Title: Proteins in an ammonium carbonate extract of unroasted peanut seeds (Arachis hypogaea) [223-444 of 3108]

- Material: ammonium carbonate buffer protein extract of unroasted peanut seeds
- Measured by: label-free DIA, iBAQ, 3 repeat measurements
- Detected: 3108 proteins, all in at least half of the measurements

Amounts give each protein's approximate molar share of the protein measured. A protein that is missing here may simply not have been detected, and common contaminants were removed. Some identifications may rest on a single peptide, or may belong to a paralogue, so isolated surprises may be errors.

- Ahy_A09g042498 60S ribosomal protein L36: 170 ppm
- A0A444XVC9 Snakin-1: 170 ppm
- Ahy_A04g019444 UspA domain-containing protein: 170 ppm
- Ahy_A10g049496 60S ribosomal protein L13: 170 ppm
- Ahy_A02g007804 10 kDa chaperonin: 170 ppm
- Ahy_B10g100552 Oil body-associated protein 2B: 160 ppm
- Ahy_B02g061309 Uncharacterized protein: 160 ppm
- A0A444WYU9 peptidylprolyl isomerase: 160 ppm
- Ahy_B03g068326 Translation elongation factor EF1B beta/delta subunit guanine nucleotide exchange domain-containing protein: 160 ppm
- Ahy_A09g044323 Cysteine synthase: 160 ppm
- Ahy_A04g017818 Hyaluronan/mRNA-binding protein domain-containing protein: 160 ppm
- A0A444WXD7 60S ribosomal protein L11: 150 ppm
- Ahy_A09g042123 ATP synthase subunit beta: 150 ppm
- LEA7-1 Late embryogenesis abundant protein group 7 protein: 150 ppm
- Ahy_A04g017076 Uncharacterized protein: 150 ppm
- Ahy_A07g036828 Proteasome alpha-type subunits domain-containing protein: 150 ppm
- Ahy_A09g045820 40S ribosomal protein S8: 150 ppm
- Ahy_B01g057143 aminobutyraldehyde dehydrogenase: 150 ppm
- A0A444YE22 Small ubiquitin-related modifier: 150 ppm
- A0A444Y0B9 Uncharacterized protein: 150 ppm
- Ahy_B06g082230 Large ribosomal subunit protein uL4 C-terminal domain-containing protein: 150 ppm
- Ahy_B10g100989 KOW domain-containing protein: 150 ppm
- Ahy_B03g063602 Protein BOLA2: 140 ppm
- A0A444WTV6 Late embryogenesis abundant protein group 8 protein: 140 ppm
- Ahy_A06g027731 60S acidic ribosomal protein: 140 ppm
- Ahy_B05g079077 Aminomethyltransferase folate-binding domain-containing protein: 140 ppm
- Ahy_A10g050664 glutathione transferase: 140 ppm
- A0A445DMI3 beta-ketoacyl-[acyl-carrier-protein] synthase I: 140 ppm
- A0A1L5JJI4 Late embryogenesis abundant protein 3: 140 ppm
- Ahy_A07g034852 Catalase: 140 ppm
- CYN Cyanate hydratase: 140 ppm
- A0A444XAD6 Peptidase A1 domain-containing protein: 140 ppm
- A0A444YHE9 Small ribosomal subunit protein uS10 domain-containing protein: 140 ppm
- Ahy_B05g079222 Large ribosomal subunit protein uL2 C-terminal domain-containing protein: 140 ppm
- Ahy_A05g021797 RanBD1 domain-containing protein: 130 ppm
- Ahy_B09g098371 glutathione transferase: 130 ppm
- A0A444XTJ3 40S ribosomal protein: 130 ppm
- Ahy_B05g078484 60S acidic ribosomal protein: 130 ppm
- A0A445CFP3 RNA helicase: 130 ppm
- Ahy_B05g074009 Low-temperature-induced 65 kDa protein: 130 ppm
- A0A445E6U4 40S ribosomal protein S23: 130 ppm
- Ahy_A03g012940 Proteasome subunit beta: 130 ppm
- Ahy_A03g015129 Seed biotin-containing protein SBP65: 130 ppm
- A0A445BRE5 Uncharacterized protein: 130 ppm
- A0A445BRK8 L-ascorbate oxidase: 130 ppm
- Ahy_B03g068572 Lactoylglutathione lyase: 130 ppm
- Ahy_A07g035935 Succinate-semialdehyde dehydrogenase: 130 ppm
- Ahy_A02g006629 Uncharacterized protein: 130 ppm
- A0A445B427 Proteasome subunit beta: 130 ppm
- Ahy_A03g010432 40S ribosomal protein S14: 120 ppm
- Ahy_B07g087366 CBS domain-containing protein: 120 ppm
- A0A444YW73 Snakin-1: 120 ppm
- Ahy_A03g010985 protein-synthesizing GTPase: 120 ppm
- DS421_19g670170 Putative serine protease: 120 ppm
- A0A191UJA7 Large ribosomal subunit protein uL2c: 120 ppm
- A0A445BRQ0 HMG box domain-containing protein: 120 ppm
- Ahy_B05g074249 60S ribosomal protein: 120 ppm
- Ahy_B01g053858 STI1 domain-containing protein: 120 ppm
- A0A444XW61 Tubulin beta chain: 120 ppm
- Ahy_B08g094338 Alcohol dehydrogenase: 120 ppm
- Ahy_A08g040445 Bet v I/Major latex protein domain-containing protein: 120 ppm
- A0A444Z8V3 Legumain prodomain domain-containing protein: 120 ppm
- Ahy_A08g040399 Amine oxidase: 120 ppm
- Ahy_B10g105641 Alpha-1,4 glucan phosphorylase: 120 ppm
- RRF Ribosome-recycling factor, chloroplastic: 120 ppm
- Ahy_B06g085698 Transmembrane protein: 120 ppm
- Ahy_B09g097769 Basic 7S globulin: 120 ppm
- Ahy_B03g065287 glutathione transferase: 110 ppm
- Ahy_B03g065171 Annexin: 110 ppm
- Ahy_A03g010486 Leucine-rich repeat-containing N-terminal plant-type domain-containing protein: 110 ppm
- Ahy_B03g062820 Large ribosomal subunit protein uL15/eL18 domain-containing protein: 110 ppm
- Ahy_B08g093365 Seed biotin-containing protein SBP65: 110 ppm
- Ahy_A05g023588 Pyruvate kinase: 110 ppm
- Ahy_B06g079866 MHD domain-containing protein: 110 ppm
- Ahy_B05g075352 Aldose 1-epimerase: 110 ppm
- Ahy_B01g055214 Lipocalin/cytosolic fatty-acid binding domain-containing protein: 110 ppm
- Ahy_A03g016421 Synaptotagmin: 110 ppm
- Ahy_B09g099913 Fructose-bisphosphate aldolase: 110 ppm
- A0A445CE64 Ras-related protein: 110 ppm
- Ahy_A03g015757 MD-2-related lipid-recognition domain-containing protein: 110 ppm
- Ahy_A02g006443 Large ribosomal subunit protein uL2 C-terminal domain-containing protein: 110 ppm
- Ahy_A03g017030 Poly [ADP-ribose] polymerase: 110 ppm
- HSP71.8 Heat shock protein 70 family protein: 110 ppm
- A0A445CXJ4 Ribosomal protein: 110 ppm
- Ahy_A10g047357 10 kDa chaperonin: 100 ppm
- Ahy_B09g098850 Late embryogenesis abundant protein group 9 protein: 100 ppm
- Ahy_A08g038721 Aminopeptidase: 100 ppm
- Ahy_A06g026677 Leucine-rich repeat-containing N-terminal plant-type domain-containing protein: 100 ppm
- Ahy_A03g013065 Xylose isomerase: 100 ppm
- A0A444ZQ53 Large ribosomal subunit protein eL34: 100 ppm
- A0A444Y820 Histone H2A: 100 ppm
- A0A444ZVI4 Eukaryotic translation initiation factor 3 subunit G: 100 ppm
- Ahy_A04g020187 Glycine cleavage system H protein: 100 ppm
- Ahy_A01g003955 Proteasome subunit alpha type: 100 ppm
- A0A444YZH0 60S ribosomal protein L31: 100 ppm
- Ahy_B03g064700 Xaa-Pro dipeptidase: 100 ppm
- A0A444XIV6 Peptidyl-prolyl cis-trans isomerase: 100 ppm
- Ahy_A05g024971 VOC domain-containing protein: 100 ppm
- Ahy_B03g068147 Dolichyl-diphosphooligosaccharide--protein glycosyltransferase 48 kDa subunit: 100 ppm
- Ahy_B08g094306 fructokinase: 100 ppm
- LEA4-1 Late embryogenesis abundant protein group 4 protein: 100 ppm
- Ahy_A02g005568 TRASH domain-containing protein: 99 ppm
- Ahy_B07g087064 NAD-dependent epimerase/dehydratase domain-containing protein: 99 ppm
- A0A445ASR2 transaldolase: 98 ppm
- Ahy_B08g092864 UspA domain-containing protein: 98 ppm
- Ahy_B04g068900 DUF985 domain-containing protein: 98 ppm
- Ahy_B01g056693 Clp R domain-containing protein: 97 ppm
- Ahy_B08g093176 Bifunctional inhibitor/plant lipid transfer protein/seed storage helical domain-containing protein: 97 ppm
- Ahy_B01g052015 Histidine kinase/HSP90-like ATPase domain-containing protein: 96 ppm
- Ahy_A09g046574 Coatomer subunit beta': 96 ppm
- Ahy_A02g004981 40S ribosomal protein S28: 93 ppm
- A0A444XRT3 40S ribosomal protein S4: 92 ppm
- Ahy_A05g024137 UDP-arabinopyranose mutase: 92 ppm
- Ahy_B05g079063 STI1 domain-containing protein: 92 ppm
- Ahy_A05g022541 Proteasome subunit beta: 91 ppm
- Ahy_B08g091686 Glutathione S-transferase: 91 ppm
- Ahy_A05g024953 Small ribosomal subunit protein eS1: 90 ppm
- Ahy_A08g037941 Cytochrome b5 heme-binding domain-containing protein: 90 ppm
- Ahy_A03g010748 Uncharacterized protein: 90 ppm
- A0A444WWP8 60S ribosomal protein L18a: 89 ppm
- A0A444ZTV6 60S acidic ribosomal protein P3: 88 ppm
- Ahy_B01g055538 Thiaminase-2/PQQC domain-containing protein: 88 ppm
- Ahy_A08g039356 Cell division cycle protein 48: 86 ppm
- Ahy_B02g058118 Elongation factor 1-gamma: 86 ppm
- Ahy_A07g037398 CBS domain-containing protein: 86 ppm
- A0A444Y7T3 NAD-dependent epimerase/dehydratase domain-containing protein: 85 ppm
- Ahy_A02g005028 Large ribosomal subunit protein eL22: 85 ppm
- A0A444X591 Actin: 84 ppm
- Ahy_B10g106084 Proteasome subunit alpha type: 84 ppm
- Ahy_A10g050757 Actin: 83 ppm
- Ahy_B01g056877 malate dehydrogenase: 83 ppm
- Ahy_Scaffold1g107081 Methylglutaconyl-CoA hydratase: 83 ppm
- A0A445ACR5 AAA+ ATPase domain-containing protein: 82 ppm
- Ahy_A02g007269 Dipeptidylpeptidase IV N-terminal domain-containing protein: 82 ppm
- Ahy_B02g059270 GST N-terminal domain-containing protein: 82 ppm
- A0A445AW10 MBD domain-containing protein: 81 ppm
- Ahy_A01g001727 DUF985 domain-containing protein: 81 ppm
- Ahy_B03g066231 homogentisate 1,2-dioxygenase: 81 ppm
- Ahy_A01g001065 Outer envelope pore protein 16-2: 80 ppm
- Ahy_B03g068396 Heat shock cognate 70 kDa protein: 80 ppm
- A0A445AVX9 Sucrose-phosphate synthase: 80 ppm
- Ahy_A02g006632 Phosphatidylethanolamine-binding protein: 80 ppm
- Ahy_B07g087320 Trans-cinnamate 4-monooxygenase: 80 ppm
- A0A444YQR3 ferroxidase: 79 ppm
- Ahy_A10g048965 60S acidic ribosomal protein: 79 ppm
- Ahy_B04g073586 Cytochrome c domain-containing protein: 79 ppm
- Ahy_B04g071101 Ferritin: 79 ppm
- A0A444ZSC4 (S)-2-hydroxy-acid oxidase: 78 ppm
- Ahy_A09g046673 NAD-dependent epimerase/dehydratase domain-containing protein: 78 ppm
- Ahy_B05g074735 Proteasome subunit beta: 77 ppm
- Ahy_A02g006243 Proteasome subunit beta: 77 ppm
- A0A444Z815 Protein phosphatase methylesterase 1: 77 ppm
- Ahy_A05g023619 Uncharacterized protein: 77 ppm
- A0A445E6K4 Small ribosomal subunit protein uS15 N-terminal domain-containing protein: 77 ppm
- A0A444YKX2 Eukaryotic translation initiation factor 4C: 77 ppm
- Ahy_B02g061307 Phosphatidylethanolamine-binding protein: 76 ppm
- Ahy_B01g056246 glutathione transferase: 76 ppm
- B4UW81 Glutathione S-transferase 2: 76 ppm
- A0A444XFG9 Ribosomal protein eL8/eL30/eS12/Gadd45 domain-containing protein: 75 ppm
- Ahy_A07g035471 Dehydrin: 75 ppm
- A0A444YGF9 40S ribosomal protein S15: 74 ppm
- A0A444X5B5 Histone H3: 74 ppm
- Ahy_A09g042889 Chaperonin CPN60-2: 74 ppm
- Ahy_B04g071759 FAS1 domain-containing protein: 73 ppm
- A0A977WLL4 Annexin: 73 ppm
- DS421_19g676130 Pyruvate kinase: 72 ppm
- A0A444YV98 aspartate--tRNA ligase: 72 ppm
- Ahy_A03g010797 S5 DRBM domain-containing protein: 72 ppm
- Ahy_B02g061349 Proteasome alpha-type subunits domain-containing protein: 72 ppm
- atp4 ATP synthase protein MI25: 72 ppm
- Ahy_B03g066274 glutathione transferase: 72 ppm
- A0A444YA80 Uncharacterized protein: 71 ppm
- Ahy_B06g081003 Large ribosomal subunit protein uL15/eL18 domain-containing protein: 71 ppm
- Ahy_A07g031574 Glycosyltransferase N-terminal domain-containing protein: 71 ppm
- A0A445AUL7 Nucleosome assembly protein: 71 ppm
- Ahy_A03g016268 Peptidyl-prolyl cis-trans isomerase: 71 ppm
- A0A445DXU4 Malic enzyme: 71 ppm
- A0A444Y6W4 aconitate hydratase: 70 ppm
- Ahy_A06g026521 Peptidase A1 domain-containing protein: 70 ppm
- Ahy_B03g067301 DUF4149 domain-containing protein: 70 ppm
- A0A444YES3 4-hydroxyphenylpyruvate dioxygenase: 70 ppm
- A0A444X124 PLAT domain-containing protein: 70 ppm
- A0A444XYM4 Enoyl reductase (ER) domain-containing protein: 69 ppm
- Ahy_B09g099819 Serine/threonine-protein phosphatase 2A 65 kDa regulatory subunit A beta isoform: 69 ppm
- A0A445AQD9 PI-PLC X domain-containing protein: 69 ppm
- LEA4 18 kDa seed maturation protein: 68 ppm
- Ahy_Scaffold1g107159 Aconitate hydratase: 68 ppm
- Ahy_A04g021162 Plastid lipid-associated protein/fibrillin conserved domain-containing protein: 68 ppm
- Ahy_B06g081994 Heat shock cognate 70 kDa protein: 67 ppm
- Ahy_B02g059841 Uricase: 67 ppm
- A0A444ZTZ9 Thaumatin-like protein: 66 ppm
- A0A444WS13 Succinate dehydrogenase [ubiquinone] flavoprotein subunit, mitochondrial: 66 ppm
- Ahy_A06g030536 NADP-dependent glyceraldehyde-3-phosphate dehydrogenase: 66 ppm
- Ahy_A03g014022 Glyceraldehyde-3-phosphate dehydrogenase: 65 ppm
- Ahy_A03g016970 Superoxide dismutase: 65 ppm
- DS421_19g657400 Bowman-Birk type proteinase inhibitor B-II: 65 ppm
- Ahy_B04g073731 Probable 6-phosphogluconolactonase: 64 ppm
- Ahy_B04g073672 4-hydroxy-4-methyl-2-oxoglutarate aldolase: 64 ppm
- Ahy_B05g079769 Peptidase M20 dimerisation domain-containing protein: 64 ppm
- Ahy_A08g038522 14-3-3 domain-containing protein: 64 ppm
- Ahy_B03g064597 Luminal-binding protein: 64 ppm
- A0A444XCD9 Ribosomal protein L37: 64 ppm
- A0A444YI87 Co-chaperone protein p23: 64 ppm
- Ahy_A02g005799 NAD(P)H dehydrogenase (quinone): 64 ppm
- Ahy_B01g052515 SCP domain-containing protein: 64 ppm
- A0A444XX17 Subtilisin-like protease SBT1.3: 64 ppm
- Ahy_B03g062659 glutathione transferase: 64 ppm
- A0A445A0S4 DNA damage-binding protein 1: 64 ppm
- A0A444ZCH7 NEDD8-activating enzyme E1 catalytic subunit: 63 ppm
- A0A444ZV72 Gibberellin-regulated protein: 63 ppm
- Ahy_B04g069891 Tubulin beta chain: 63 ppm
- A0A444XVW9 Acireductone dioxygenase: 63 ppm
- atp1 ATP synthase subunit alpha: 63 ppm
- A0A444Z0T8 Uncharacterized protein: 63 ppm
- A0A444Z1D2 Glutamine synthetase: 62 ppm
- A0A444YKF2 Cupin type-2 domain-containing protein: 62 ppm
- Ahy_A09g044815 UspA domain-containing protein: 62 ppm
- Ahy_A07g032032 mannose-1-phosphate guanylyltransferase: 62 ppm
- A0A445EUJ0 Glucose-6-phosphate 1-dehydrogenase: 62 ppm
- Ahy_A04g017726 Uncharacterized protein: 62 ppm
- Ahy_A06g027409 GPI-anchored protein: 62 ppm
- Ahy_B05g079241 Serine protease: 62 ppm